**Toxoplasma gondii TGGT1_230180, Uncharacterized protein**

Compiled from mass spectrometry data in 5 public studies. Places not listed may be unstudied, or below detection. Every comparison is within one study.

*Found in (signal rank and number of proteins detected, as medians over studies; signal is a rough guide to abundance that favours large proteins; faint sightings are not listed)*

cultured cells	#830 of 2600 (1 study)
tachyzoites	#1200 of 4400 (3 studies, 820 to 2000)

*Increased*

Toxoplasma gondii infection vs uninfected, in cultured human cells: quantified only in infected (n=6)